## Tada3 (Transcriptional adapter 3) in Rattus norvegicus

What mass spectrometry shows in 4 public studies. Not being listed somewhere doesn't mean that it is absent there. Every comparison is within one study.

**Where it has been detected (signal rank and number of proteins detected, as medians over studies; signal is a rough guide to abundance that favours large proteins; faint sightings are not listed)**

• R28 cells [#2000 of 4200 (1 study)]
• heart primordium [#4300 of 7200 (1 study)]
• primitive heart tube [#4900 of 7100 (1 study)]
• INS-1E cells [#6100 of 10000 (1 study)]

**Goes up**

• iE-DAP (24 h) vs untreated, in rat alveolar macrophage NR8383 cells: 7.2x (n=4)

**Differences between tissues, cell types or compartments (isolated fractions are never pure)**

• membrane fraction vs total lysate, in Rattus norvegicus INS-1E cells: 2.3x higher (n=3)